== Polar metabolites of the basal ganglia in aged C57BL/6N mice (HILIC negative mode) ==

The basal ganglia, taken as caudate putamen plus basal forebrain, were dissected from perfused brains of 92-week-old male and female wild-type C57BL/6N mice. Polar metabolites were measured by hydrophilic interaction chromatography with negative-mode mass spectrometry. Ranks reflect signal intensity, which depends on how well each compound ionizes as well as on its amount.

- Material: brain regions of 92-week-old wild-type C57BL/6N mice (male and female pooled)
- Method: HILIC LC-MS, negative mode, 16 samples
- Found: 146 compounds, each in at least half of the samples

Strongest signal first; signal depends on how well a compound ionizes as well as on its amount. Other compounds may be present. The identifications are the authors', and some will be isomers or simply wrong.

Glutamic acid; Inosine; Aspartic acid; myo-Inositol; Hypoxanthine; Pyroglutamic acid; Uridine; N-Methylalanine; Inositol; Adenine; N-Acetylaspartic acid; Arginine; 3'-AMP; Anserine; Pyruvic acid; gamma-Glutamylglutamic acid; Uracil; Guanosine; 2-Hydroxyglutaric acid; Pimelic acid; Azelaic acid.
gamma-Glutamylglutamine; Glycerol 3-phosphate; FA 22:6; Cystine; Alanyl-Glutamic acid; Glyceraldehyde; Cystathionine; 2-Hydroxyisobutyric acid; 3-Methyladipic acid; Histidine; Adipic acid; UDP-N-acetylglucosamine; Allantoin; N-Acetylneuraminic acid; Sebacic acid; UMP; Dehydroascorbic acid; Sorbitol; Ala-Thr; UDP-glucose; 4-Hydroxyphenyllactic acid.
3-Hydroxybenzyl alcohol; Suberic acid; Hexose phosphate; Creatinine; Arabitol; 4-Ketopimelic acid; Phenylalanine; 3-Hydroxyphenylacetic acid; Undecanedioic acid; Hexadecanedioic acid; Thr-Ala; Guanine; Ala-Asp; Trehalose; Fucose 1-phosphate; 3-Hydroxyvaleric acid; Benzoic acid; Gly-Asp; Tetradecanedioic acid; Ser-Gly; N-Acetylglucosamine 6-phosphate.
Methionine sulfoxide; Norleucine; Citramalic acid; 2-Hydroxystearic acid; 6-Hydroxycaproic acid; Asp-Asp; Orotic acid; ADP-ribose; Maleic acid; Dodecanedioic acid; Octadecanedioic acid; Propionic acid; Pseudouridine; 4-Hydroxybenzoic acid; 2'-Deoxyuridine; Saccharopine; Tryptophan; Thr-Asp; Homovanillic acid; Ala-Ala; Salicyl alcohol.
Glu-Thr; 10-Hydroxydecanoic acid; Ser-Val; Ser-Thr; N-Acetylglucosaminylasparagine; Sorbose; Hydroxypalmitic acid; Val-Ser; N-Acetylcysteine: seen in 14 of 16; Pro-Ser; 3-Hydroxydodecanoic acid; Hypotaurine; Cholesterol sulfate; N-Acetylgalactosaminitol; Valyl-Threonine; Arabinonic acid; N6-Acetyllysine; 2-Isopropylmalic acid; Mannose; Traumatic acid; Cysteic acid.
Thymidine; 12,13-EpOME; Methylcatechol; S-Sulfocysteine; Dinorprostaglandin E1; Lactitol; N-Acetylcarnosine; Psicose; Ascorbic acid; NAD+; N-Acetylhistidine; Val-Glu; Homogentisic acid; Glyceric acid; Glucuronic acid; Ethylmalonic acid; Prostaglandin F2beta; Palmitic acid; Cytidine; Ile-Leu; Oleic acid.
Purine; Glycyl-Valine; 4-Hydroxy-6-methyl-2-pyrone; Phosphotyrosine; Cellobiose; Leu-Gln; Mucic acid; Carnosine; 9-HpODE; 2-Phosphoglyceric acid; 5-HETE; Ferulic acid; Valyl-Asparagine; N-Acetylglutamic acid; 13,14-Dihydro-15-keto-PGE2: seen in 15 of 16; Indoxyl sulfate: seen in 14 of 16; 5-Hydroxyisophthalic acid; N-Isobutyrylglycine; Hexanoylglycine: seen in 15 of 16; gamma-Glutamyltyrosine: seen in 8 of 16.

Glutamate, the main excitatory neurotransmitter, gives the strongest signal, followed by inosine, aspartate, myo-inositol and hypoxanthine. Inosine and hypoxanthine come from the breakdown of adenine nucleotides, which proceeds rapidly after death and during dissection, so their levels partly reflect handling. N-Acetylaspartate, a neuronal marker, is also prominent.